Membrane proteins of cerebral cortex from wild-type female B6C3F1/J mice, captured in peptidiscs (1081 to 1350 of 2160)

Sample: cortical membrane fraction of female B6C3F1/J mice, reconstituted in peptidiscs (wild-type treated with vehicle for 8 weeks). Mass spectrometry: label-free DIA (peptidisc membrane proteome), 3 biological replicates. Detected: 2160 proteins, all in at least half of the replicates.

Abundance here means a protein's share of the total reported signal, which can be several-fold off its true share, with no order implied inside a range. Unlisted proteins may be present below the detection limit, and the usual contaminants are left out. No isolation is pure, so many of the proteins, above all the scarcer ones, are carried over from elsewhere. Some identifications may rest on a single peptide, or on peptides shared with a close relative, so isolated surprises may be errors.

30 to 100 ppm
  Aak1, AP2-associated protein kinase 1 [Q3UHJ0] [known location: cell membrane and membrane]
  Abcb1a, ATP-dependent translocase ABCB1 [P21447] [known location: cell membrane and apical cell membrane]
  Abcb8, Mitochondrial potassium channel ATP-binding subunit [Q9CXJ4] [known location: mitochondrion]
  Abhd3, Phospholipase ABHD3 [Q91ZH7] [known location: membrane]
  Abr, Active breakpoint cluster region-related protein [Q5SSL4] [known location: cell projection and dendritic spine]
  Ache, Acetylcholinesterase [P21836] [known location: synapse and secreted]
  Acot7, Cytosolic acyl coenzyme A thioester hydrolase [Q91V12] [known location: cytoplasm and cytosol]
  Acp2, Lysosomal acid phosphatase [P24638] [known location: lysosome]
  Actr3b, Actin-related protein 3B [Q641P0] [known location: cytoplasm and cytoskeleton]
  Adcy1, Adenylate cyclase type 1 [O88444] [known location: membrane and cell membrane]
  Adgrg1, Adhesion G-protein coupled receptor G1 [Q8K209] [known location: cell membrane and secreted]
  Agpat4, 1-acyl-sn-glycerol-3-phosphate acyltransferase delta [Q8K4X7] [known location: endoplasmic reticulum]
  Ahsa1, Activator of 90 kDa heat shock protein ATPase homolog 1 [Q8BK64] [known location: cytoplasm and cytosol]
  Ak6, Adenylate kinase isoenzyme 6 [Q8VCP8] [known location: cytoplasm and nucleus]
  Aldh1l1, Cytosolic 10-formyltetrahydrofolate dehydrogenase [Q8R0Y6] [known location: cytoplasm and cytosol]
  Ap3d1, AP-3 complex subunit delta-1 [O54774] [known location: cytoplasm and Golgi]
  Ap3m2, AP-3 complex subunit mu-2 [Q8R2R9] [known location: Golgi and cytoplasmic vesicle membrane]
  Arfgap1, ADP-ribosylation factor GTPase-activating protein 1 [V9GWV1]
  Arl6ip1, ADP-ribosylation factor-like protein 6-interacting protein 1 [Q9JKW0] [known location: endomembrane system and endoplasmic reticulum]
  Armc1, Armadillo repeat-containing protein 1 [Q9D7A8] [known location: cytoplasm and mitochondrion]
  Armc10, Armadillo repeat-containing protein 10 [Q9D0L7] [known location: endoplasmic reticulum and mitochondrion]
  Armc8, Armadillo repeat-containing protein 8 [G3X920]
  Asph, Aspartyl/asparaginyl beta-hydroxylase [Q8BSY0] [known location: endoplasmic reticulum and sarcoplasmic reticulum membrane]
  Asphd2, Aspartate beta-hydroxylase domain-containing protein 2 [Q80VP9] [known location: membrane]
  Atg9a, Autophagy-related protein 9A [Q68FE2] [known location: preautophagosomal structure membrane and cytoplasmic vesicle]
  Atp6ap1, V-type proton ATPase subunit S1 [Q9R1Q9] [known location: endoplasmic reticulum and cytoplasmic vesicle]
  Atp9a, Probable phospholipid-transporting ATPase IIA [O70228] [known location: early endosome membrane and recycling endosome membrane]
  Bcam, Basal cell adhesion molecule [Q9R069] [known location: cell membrane]
  Bcas1, Breast carcinoma-amplified sequence 1 homolog [Q80YN3] [known location: cytoplasm]
  Bcl2l13, Bcl-2-like protein 13 [P59017] [known location: mitochondrion]
  Brinp2, BMP/retinoic acid-inducible neural-specific protein 2 [Q6DFY8] [known location: secreted]
  C2cd2l, Phospholipid transfer protein C2CD2L [Q80X80] [known location: endoplasmic reticulum and cell membrane]
  Ca14, Carbonic anhydrase 14 [Q9WVT6] [known location: membrane]
  Cacna1e, Voltage-dependent R-type calcium channel subunit alpha-1E [Q61290] [known location: membrane]
  Cacna2d2, Voltage-dependent calcium channel subunit alpha-2/delta-2 [Q6PHS9] [known location: membrane]
  Cd82, CD82 antigen [P40237] [known location: cell membrane and cytoplasmic vesicle]
  Cdh13, Cadherin-13 [Q9WTR5] [known location: cell membrane and cytoplasm]
  Cdk5, Cyclin-dependent kinase 5 [P49615] [known location: nucleus and cytoplasm]
  Ces3a, Carboxylesterase 3A [Q63880] [known location: endoplasmic reticulum]
  Chrm1, Muscarinic acetylcholine receptor M1 [P12657] [known location: cell membrane and postsynaptic cell membrane]
  Cisd2, CDGSH iron-sulfur domain-containing protein 2 [Q9CQB5] [known location: endoplasmic reticulum and mitochondrion]
  Ckap4, Cytoskeleton-associated protein 4 [Q8BMK4] [known location: endoplasmic reticulum and cell membrane]
  Clip2, CAP-Gly domain-containing linker protein 2 [Q9Z0H8] [known location: cytoplasm and cytoskeleton]
  Cltb, Clathrin light chain B [Q6IRU5] [known location: cytoplasmic vesicle membrane and membrane]
  Cnih4, Protein cornichon homolog 4 [Q9CX13] [known location: membrane and endoplasmic reticulum]
  Cntn4, Contactin-4 [Q69Z26] [known location: cell membrane and secreted]
  Comtd1, Catechol O-methyltransferase domain-containing protein 1 [Q8BIG7] [known location: membrane]
  Copb1, Coatomer subunit beta [Q9JIF7] [known location: cytoplasm and Golgi]
  Cops3, COP9 signalosome complex subunit 3 [O88543] [known location: cytoplasm and nucleus]
  Cops4, COP9 signalosome complex subunit 4 [O88544] [known location: cytoplasm and nucleus]
  Cpd, Carboxypeptidase D [O89001] [known location: cell membrane]
  Cpne4, Copine-4 [Q8BLR2]
  Crnkl1, Crooked neck-like protein 1 [P63154] [known location: nucleus]
  Csnk1g3, Casein kinase I isoform gamma-3 [Q8C4X2] [known location: cytoplasm]
  Cttn, Src substrate cortactin [Q60598] [known location: cytoplasm and cytoskeleton]
  Cyfip1, Cytoplasmic FMR1-interacting protein 1 [Q7TMB8] [known location: cytoplasm and perinuclear region]
  Ddr1, Epithelial discoidin domain-containing receptor 1 [Q03146] [known location: cell membrane]
  Ddx39b, Spliceosome RNA helicase Ddx39b [Q9Z1N5] [known location: nucleus and cytoplasm]
  Ddx5, Probable ATP-dependent RNA helicase DDX5 [Q61656] [known location: nucleus and nucleolus]
  Dhcr7, 7-dehydrocholesterol reductase [O88455] [known location: endoplasmic reticulum]
  Dlg2, Disks large homolog 2 [Q91XM9] [known location: cell membrane and postsynaptic density]
  Dlg3, Disks large homolog 3 [P70175]
  Dnajb2, DnaJ homolog subfamily B member 2 [Q9QYI5] [known location: cytoplasm and nucleus]
  Dstn, Destrin [Q9R0P5]
  Dtna, Dystrobrevin [Q8CFR5]
  Dync1li1, Cytoplasmic dynein 1 light intermediate chain 1 [Q8R1Q8] [known location: cytoplasm and chromosome]
  Edil3, EGF-like repeat and discoidin I-like domain-containing protein 3 [O35474] [known location: secreted]
  Eef1b, Elongation factor 1-beta [O70251]
  Eef1d, Elongation factor 1-delta [P57776] [known location: nucleus]
  Eef2, Elongation factor 2 [P58252] [known location: cytoplasm and nucleus]
  Efnb2, Ephrin-B2 [P52800] [known location: cell membrane and cell junction]
  Ehd3, EH domain-containing protein 3 [Q9QXY6] [known location: recycling endosome membrane and cell membrane]
  Eif3f, Eukaryotic translation initiation factor 3 subunit F [Q9DCH4] [known location: cytoplasm]
  Eif3i, Eukaryotic translation initiation factor 3 subunit I [Q9QZD9] [known location: cytoplasm]
  Elob, Elongin-B [P62869] [known location: nucleus]
  Emc6, ER membrane protein complex subunit 6 [Q9CQW0] [known location: endoplasmic reticulum]
  Eno1, Alpha-enolase [P17182] [known location: cytoplasm and cell membrane]
  Ephb1, Ephrin type-B receptor 1 [Q8CBF3] [known location: cell membrane and early endosome membrane]
  Ephb3, Ephrin type-B receptor 3 [P54754] [known location: cell membrane and cell projection]
  Eprs1, Bifunctional glutamate/proline--tRNA ligase [Q8CGC7] [known location: cytoplasm and cytosol]
  Erp44, Endoplasmic reticulum resident protein 44 [Q9D1Q6] [known location: endoplasmic reticulum]
  Esyt1, Extended synaptotagmin-1 [Q3U7R1] [known location: endoplasmic reticulum and cell membrane]
  F3, Tissue factor [P20352] [known location: membrane]
  Faf2, FAS-associated factor 2 [Q3TDN2] [known location: cytoplasm and lipid droplet]
  Fam171a2, Protein FAM171A2 [A2A699] [known location: membrane]
  Fam171b, Protein FAM171B [Q14CH0] [known location: cytoplasmic granule and membrane]
  Fam241b, Protein FAM241B [Q9D882] [known location: membrane]
  Fbxo2, F-box only protein 2 [Q80UW2] [known location: cytoplasm and microsome membrane]
  Fibp, Acidic fibroblast growth factor intracellular-binding protein [Q9JI19] [known location: nucleus and endomembrane system]
  Flot1, Flotillin-1 [O08917] [known location: cell membrane and endosome]
  G3bp2, Ras GTPase-activating protein-binding protein 2 [P97379] [known location: cytoplasm and stress granule]
  Gabrb1, Gamma-aminobutyric acid receptor subunit beta-1 [P50571] [known location: postsynaptic cell membrane and cell membrane]
  Gfap, Glial fibrillary acidic protein [P03995] [known location: cytoplasm]
  Ghitm, Growth hormone-inducible transmembrane protein [Q91VC9] [known location: mitochondrion]
  Git1, ARF GTPase-activating protein GIT1 [Q68FF6] [known location: cytoplasm and presynapse]
  Gja1, Gap junction alpha-1 protein [P23242] [known location: cell membrane and cell junction]
  Gm21985, Predicted gene 21985 [Q6P6P5]
  GOLGA7B, Golgin subfamily A member 7B [Q9D428] [known location: cell membrane and Golgi]
  Gpr37, Prosaposin receptor GPR37 [Q9QY42] [known location: cell projection and dendrite]
  Gprin1, G protein-regulated inducer of neurite outgrowth 1 [Q3UNH4] [known location: cell membrane and cell projection]
  Grm1, Metabotropic glutamate receptor 1 [P97772] [known location: cell membrane and postsynaptic cell membrane]
  Gucy1a2, Guanylate cyclase [F8VQK3]
  Gucy1b1, Guanylate cyclase soluble subunit beta-1 [O54865] [known location: cytoplasm]
  Hapln4, Hyaluronan and proteoglycan link protein 4 [Q80WM4] [known location: secreted and extracellular space]
  Hck, Tyrosine-protein kinase HCK [P08103] [known location: cytoplasmic vesicle and secretory vesicle]
  Hint3, Adenosine 5'-monophosphoramidase HINT3 [Q9CPS6] [known location: cytoplasm and nucleus]
  Hnrnpa2b1, Heterogeneous nuclear ribonucleoproteins A2/B1 [O88569] [known location: nucleus and nucleoplasm]
  Hnrnph2, Heterogeneous nuclear ribonucleoprotein H2 [P70333] [known location: nucleus and nucleoplasm]
  Hnrnpm, Heterogeneous nuclear ribonucleoprotein M [Q9D0E1] [known location: nucleus]
  Hsd17b12, Very-long-chain 3-oxoacyl-CoA reductase [O70503] [known location: endoplasmic reticulum]
  Hsp90b1, Endoplasmin [P08113] [known location: endoplasmic reticulum and sarcoplasmic reticulum lumen]
  Hspa4l, Heat shock 70 kDa protein 4L [P48722] [known location: cytoplasm and nucleus]
  Huwe1, E3 ubiquitin-protein ligase HUWE1 [Q7TMY8] [known location: cytoplasm and nucleus]
  Hycc2, Hyccin 2 [Q8C729] [known location: cytoplasm and cytosol]
  Inpp5a, Inositol polyphosphate-5-phosphatase A [Q7TNC9] [known location: cell membrane and cell projection]
  Itga6, Integrin alpha-6 [Q61739] [known location: cell membrane]
  Kcna6, Potassium voltage-gated channel subfamily A member 6 [Q61923] [known location: cell membrane]
  Kcnb1, Potassium voltage-gated channel subfamily B member 1 [Q03717] [known location: cell membrane and perikaryon]
  Kcnip4, Kv channel-interacting protein 4 [Q6PHZ8] [known location: cell membrane and cytoplasm]
  Kcnj6, G protein-activated inward rectifier potassium channel 2 [A0A338P6L0]
  Kcnk1, Potassium channel subfamily K member 1 [O08581] [known location: cell membrane and recycling endosome]
  Kctd16, BTB/POZ domain-containing protein KCTD16 [Q5DTY9] [known location: presynaptic cell membrane and postsynaptic cell membrane]
  Kiaa0513, Uncharacterized protein KIAA0513 [Q8R0A7]
  Kif21a, Kinesin-like protein KIF21A [Q9QXL2] [known location: cytoplasm and cytoskeleton]
  Klc1, Kinesin light chain [A0A5F8MPZ2]
  Kpnb1, Importin subunit beta-1 [P70168] [known location: cytoplasm and nucleus]
  Lamtor4, Ragulator complex protein LAMTOR4 [Q8CF66] [known location: lysosome]
  Lclat1, Lysocardiolipin acyltransferase 1 [Q3UN02] [known location: endoplasmic reticulum]
  Lgi3, Leucine-rich repeat LGI family member 3 [Q8K406] [known location: secreted and cytoplasmic vesicle]
  Lin7c, Protein lin-7 homolog C [O88952] [known location: cell membrane and basolateral cell membrane]
  Lnpep, Leucyl-cystinyl aminopeptidase [Q8C129] [known location: cell membrane and endomembrane system]
  Lrfn5, Leucine-rich repeat and fibronectin type-III domain-containing protein 5 [Q8BXA0] [known location: membrane]
  Lrrc4, Leucine-rich repeat-containing protein 4 [Q99PH1] [known location: membrane and postsynaptic cell membrane]
  Lrrc59, Leucine-rich repeat-containing protein 59 [Q922Q8] [known location: microsome membrane and endoplasmic reticulum]
  Lrrc8c, Volume-regulated anion channel subunit LRRC8C [Q8R502] [known location: cell membrane and endoplasmic reticulum]
  M6pr, Cation-dependent mannose-6-phosphate receptor [P24668] [known location: lysosome]
  Macroh2a2/Macroh2a1, Core histone macro-H2A.2 [Q8CCK0] [known location: nucleus and chromosome]
  Mapk10, Stress-activated protein kinase JNK [E9QN59]
  Mapk3, Mitogen-activated protein kinase 3 [Q63844] [known location: cytoplasm and nucleus]
  Mapk8ip3, C-Jun-amino-terminal kinase-interacting protein 3 [Q9ESN9] [known location: cytoplasm and Golgi]
  Mcam, Cell surface glycoprotein MUC18 [Q8R2Y2] [known location: membrane]
  Methig1, Methyltransferase-like 7A1 [Q8C6B0]
  Mpdu1, Mannose-P-dolichol utilization defect 1 protein [Q9R0Q9] [known location: membrane]
  Mras, Ras-related protein M-Ras [O08989] [known location: cell membrane]
  Mtfr1l, Mitochondrial fission regulator 1-like [Q9CWE0] [known location: mitochondrion]
  Myo5a, Unconventional myosin-Va [D3Z4J3]
  Nap1l1, Nucleosome assembly protein 1-like 1 [P28656] [known location: nucleus and cytoplasm]
  Naxd, ATP-dependent (S)-NAD(P)H-hydrate dehydratase [Q9CZ42] [known location: mitochondrion]
  Nckipsd, NCK-interacting protein with SH3 domain [Q9ESJ4] [known location: nucleus]
  Necab1, N-terminal EF-hand calcium-binding protein 1 [Q8BG18] [known location: cytoplasm]
  Nfat5, Nuclear factor of activated T-cells 5 [Q9WV30] [known location: nucleus and cytoplasm]
  Ngef, Ephexin-1 [Q8CHT1] [known location: cytoplasm and membrane]
  Nherf1, Na(+)/H(+) exchange regulatory cofactor NHE-RF1 [P70441] [known location: cytoplasm and apical cell membrane]
  Nipal3, NIPA-like protein 3 [Q8BGN5] [known location: membrane]
  Nlgn1, Neuroligin-1 [Q99K10] [known location: cell membrane and postsynaptic density]
  Nlgn4l, Neuroligin 4-like [B0F2B4] [known location: cell membrane and postsynaptic cell membrane]
  Nrxn2, Neurexin-2 [E9Q7X7] [known location: presynaptic cell membrane]
  Nudt21, Cleavage and polyadenylation specificity factor subunit 5 [Q9CQF3] [known location: nucleus and cytoplasm]
  Nufip1, FMR1-interacting protein NUFIP1 [Q9QXX8] [known location: nucleus]
  Numbl, Numb-like protein [O08919] [known location: cytoplasm]
  Ociad1, OCIA domain-containing protein 1 [Q9CRD0] [known location: endosome]
  Ogt, UDP-N-acetylglucosamine--peptide N-acetylglucosaminyltransferase 110 kDa subunit [Q8CGY8] [known location: cytoplasm and nucleus]
  Olfm3, Noelin-3 [P63056] [known location: secreted and synapse]
  Ostc, Oligosaccharyltransferase complex subunit OSTC [Q78XF5] [known location: endoplasmic reticulum and membrane]
  Pafah1b2, Platelet-activating factor acetylhydrolase IB subunit alpha2 [Q61206] [known location: cytoplasm]
  Pals2, Protein PALS2 [Q9JLB0] [known location: membrane]
  Pea15, Astrocytic phosphoprotein PEA-15 [Q62048] [known location: cytoplasm]
  Pex5l, PEX5-related protein [Q8C437] [known location: cytoplasm and membrane]
  Pgap1, GPI inositol-deacylase [Q3UUQ7] [known location: endoplasmic reticulum]
  Pgap3, GPI-specific phospholipase A2-like PGAP3 [A2A559] [known location: Golgi]
  Phaf1, Phagosome assembly factor 1 [Q922R1] [known location: cytoplasm and preautophagosomal structure]
  Phgdh, D-3-phosphoglycerate dehydrogenase [Q61753]
  Phpt1, 14 kDa phosphohistidine phosphatase [Q9DAK9] [known location: cytoplasm]
  Pi4k2a, Phosphatidylinositol 4-kinase type 2-alpha [Q2TBE6] [known location: Golgi and membrane raft]
  Pigk, GPI-anchor transamidase [Q9CXY9] [known location: endoplasmic reticulum]
  Pitpna, Phosphatidylinositol transfer protein alpha isoform [P53810] [known location: cytoplasm and nucleus]
  Pla2g5, Phospholipase A2 group V [P97391] [known location: secreted and cell membrane]
  Plpp1, Phospholipid phosphatase 1 [Q61469] [known location: cell membrane and apical cell membrane]
  Ppm1e, Protein phosphatase 1E [Q80TL0] [known location: nucleus and cytoplasm]
  Prkaa2, 5'-AMP-activated protein kinase catalytic subunit alpha-2 [Q8BRK8] [known location: cytoplasm and nucleus]
  Prkaca, cAMP-dependent protein kinase catalytic subunit alpha [P05132] [known location: cytoplasm and cell membrane]
  Prmt1, Protein arginine N-methyltransferase 1 [Q9JIF0] [known location: nucleus and nucleoplasm]
  Prrt1, Proline-rich transmembrane protein 1 [O35449] [known location: cell membrane and synapse]
  Pspc1, Paraspeckle component 1 [Q8R326] [known location: nucleus and nucleolus]
  Ptpn9, Tyrosine-protein phosphatase non-receptor type 9 [O35239] [known location: cytoplasm]
  Ptprz1, Receptor-type tyrosine-protein phosphatase zeta [B9EKR1] [known location: cell membrane and secreted]
  Qsox1, Sulfhydryl oxidase 1 [Q8BND5] [known location: Golgi and secreted]
  Rab2b, Ras-related protein Rab-2B [P59279] [known location: cell membrane and endoplasmic reticulum]
  Rab33a, Ras-related protein Rab-33A [P97950] [known location: cell membrane]
  Rab6b, Ras-related protein Rab-6B [P61294] [known location: Golgi and endoplasmic reticulum]
  Rac3, Ras-related C3 botulinum toxin substrate 3 [P60764] [known location: cytoplasm and endomembrane system]
  Rbfox1, RNA binding protein fox-1 homolog 1 [Q9JJ43] [known location: nucleus and cytoplasm]
  Rdh11, Retinol dehydrogenase 11 [Q9QYF1] [known location: endoplasmic reticulum]
  Rdh12, Retinol dehydrogenase 12 [Q8BYK4]
  Rftn2, Raftlin-2 [Q8CHX7] [known location: cell membrane]
  Rmnd1, Required for meiotic nuclear division protein 1 homolog [Q8CI78] [known location: mitochondrion]
  Rnasek, Ribonuclease kappa [Q8K3C0] [known location: endomembrane system and cytoplasmic vesicle]
  Rps14, Small ribosomal subunit protein uS11 [P62264] [known location: cytoplasm and nucleus]
  Rps16, Small ribosomal subunit protein uS9 [P14131] [known location: cytoplasm and nucleus]
  Rps27a, Ubiquitin-ribosomal protein eS31 fusion protein [P62983] [known location: cytoplasm and nucleus]
  Rps3a, Small ribosomal subunit protein eS1 [P97351] [known location: cytoplasm and nucleus]
  Rps6, Small ribosomal subunit protein eS6 [P62754] [known location: cytoplasm and nucleus]
  Rps9, Small ribosomal subunit protein uS4 [Q6ZWN5] [known location: cytoplasm and nucleus]
  Rras, Ras-related protein R-Ras [P10833] [known location: cell membrane]
  Rsph3a, Radial spoke head protein 3 homolog A [Q3UFY4] [known location: cytoplasm and cytoskeleton]
  Rtn4r, Reticulon-4 receptor [Q99PI8] [known location: cell membrane and membrane raft]
  Ruvbl1, RuvB-like 1 [P60122] [known location: nucleus and nucleoplasm]
  Ruvbl2, RuvB-like 2 [Q9WTM5] [known location: nucleus and nucleoplasm]
  S100a13, Protein S100-A13 [P97352] [known location: cytoplasm and secreted]
  S100a16, Protein S100-A16 [Q9D708] [known location: nucleus and nucleolus]
  Sars, Seryl-tRNA synthetase [Q8C483]
  Sbf1, Myotubularin-related protein 5 [Q6ZPE2] [known location: cytoplasm and perinuclear region]
  Scamp4, Secretory carrier-associated membrane protein 4 [Q9JKV5] [known location: membrane]
  Sec11c, Signal peptidase complex catalytic subunit SEC11C [Q9D8V7] [known location: endoplasmic reticulum]
  Sec23a, Protein transport protein Sec23A [Q01405] [known location: cytoplasmic vesicle and copii-coated vesicle membrane]
  Sel1l, Protein sel-1 homolog 1 [Q9Z2G6] [known location: endoplasmic reticulum]
  Sel1l3, Protein sel-1 homolog 3 [Q80TS8] [known location: membrane]
  Sema7a, Semaphorin-7A [Q9QUR8] [known location: cell membrane]
  Septin9, Septin-9 [Q80UG5] [known location: cytoplasm and cytoskeleton]
  Sf3a1, Splicing factor 3A subunit 1 [Q8K4Z5] [known location: nucleus]
  Sf3b3, Splicing factor 3B subunit 3 [Q921M3] [known location: nucleus]
  Slc1a1, Excitatory amino acid transporter 3 [P51906] [known location: cell membrane and apical cell membrane]
  Slc25a42, Mitochondrial coenzyme A transporter SLC25A42 [Q8R0Y8] [known location: mitochondrion]
  Slc27a1, Long-chain fatty acid transport protein 1 [Q60714] [known location: cell membrane and mitochondrion]
  Slc2a13, Proton myo-inositol cotransporter [Q3UHK1] [known location: cell membrane]
  Slc7a5, Large neutral amino acids transporter small subunit 1 [Q9Z127] [known location: apical cell membrane and cell membrane]
  Slc7a8, Large neutral amino acids transporter small subunit 2 [Q9QXW9] [known location: cell membrane and basolateral cell membrane]
  Slc9a7, Sodium/hydrogen exchanger 7 [Q8BLV3] [known location: Golgi and recycling endosome membrane]
  Smpd3, Sphingomyelin phosphodiesterase 3 [Q9JJY3] [known location: Golgi and cell membrane]
  Snrpc, U1 small nuclear ribonucleoprotein C [Q62241] [known location: nucleus]
  Snrpd2, Small nuclear ribonucleoprotein Sm D2 [P62317] [known location: cytoplasm and cytosol]
  Snrpd3, Small nuclear ribonucleoprotein Sm D3 [P62320] [known location: cytoplasm and cytosol]
  Snx2, Sorting nexin-2 [Q9CWK8] [known location: early endosome membrane and cell projection]
  Spink7, Serine protease inhibitor Kazal-type 7 [Q6IE32] [known location: secreted]
  Sptb, Spectrin beta chain [Q3UGX2]
  Sptbn4, Spectrin beta chain [E9PX29]
  Srcin1, SRC kinase-signaling inhibitor 1 [A0A571BG39]
  Ssr1, Translocon-associated protein subunit alpha [Q9CY50] [known location: endoplasmic reticulum]
  Ssr4, Translocon-associated protein subunit delta [Q62186] [known location: endoplasmic reticulum]
  Stk10, Serine/threonine-protein kinase 10 [O55098] [known location: cell membrane]
  Strn3, Striatin-3 [Q9ERG2] [known location: cytoplasm and membrane]
  Stt3b, Dolichyl-diphosphooligosaccharide--protein glycosyltransferase subunit STT3B [Q3TDQ1] [known location: endoplasmic reticulum]
  Svbp, Small vasohibin-binding protein [Q99LQ4] [known location: cytoplasm and secreted]
  Taf8, Transcription initiation factor TFIID subunit 8 [Q9EQH4] [known location: nucleus and cytoplasm]
  Taok1, Serine/threonine-protein kinase TAO1 [Q5F2E8] [known location: cytoplasm]
  Tesc, Calcineurin B homologous protein 3 [Q9JKL5] [known location: nucleus and cytoplasm]
  Tfrc, Transferrin receptor protein 1 [Q62351] [known location: cell membrane and melanosome]
  Tkt, Transketolase [P40142]
  Tm9sf4, Transmembrane 9 superfamily member 4 [Q8BH24] [known location: membrane and Golgi]
  Tmed4, Transmembrane emp24 domain-containing protein 4 [Q8R1V4] [known location: endoplasmic reticulum]
  Tmem132a, Transmembrane protein 132A [Q922P8] [known location: Golgi and endoplasmic reticulum]
  Tmem178b, Transmembrane protein 178B [A0A5F8MQ13]
  Tmem256, Transmembrane protein 256 [Q5F285] [known location: membrane]
  Tmem35a, Novel acetylcholine receptor chaperone [Q9D328] [known location: peroxisome and cytoplasmic vesicle]
  Tmem63b, Mechanosensitive cation channel TMEM63B [Q3TWI9] [known location: cell membrane and endoplasmic reticulum]
  Tmem94, Transmembrane protein 94 [Q7TSH8] [known location: endoplasmic reticulum]
  Tmx1, Thioredoxin-related transmembrane protein 1 [F6V084]
  Tmx3, Protein disulfide-isomerase TMX3 [Q8BXZ1] [known location: endoplasmic reticulum]
  Tollip, Toll-interacting protein [Q9QZ06] [known location: cytoplasm and endosome]
  Tomm6, Mitochondrial import receptor subunit TOM6 homolog [Q9CQN3] [known location: mitochondrion]
  Tomm7, Mitochondrial import receptor subunit TOM7 homolog [Q9D173] [known location: mitochondrion]
  Twf1, Twinfilin-1 [Q91YR1] [known location: cytoplasm and cytoskeleton]
  Ugt8, 2-hydroxyacylsphingosine 1-beta-galactosyltransferase [Q64676] [known location: membrane and endoplasmic reticulum]
  Uso1, General vesicular transport factor p115 [Q9Z1Z0] [known location: cytoplasm and cytosol]
  Vcam1, Vascular cell adhesion protein 1 [P29533] [known location: cell membrane and secreted]
  Vps29, Vacuolar protein sorting-associated protein 29 [Q9QZ88] [known location: cytoplasm and membrane]
  Wasf3, Actin-binding protein WASF3 [Q8VHI6] [known location: cytoplasm and cytoskeleton]
  Wdr26, WD repeat-containing protein 26 [Q8C6G8] [known location: cytoplasm and nucleus]
  Wdr48, WD repeat-containing protein 48 [Q8BH57] [known location: nucleus and cytoplasm]
  Xpo7, Exportin-7 [Q9EPK7] [known location: cytoplasm and nucleus]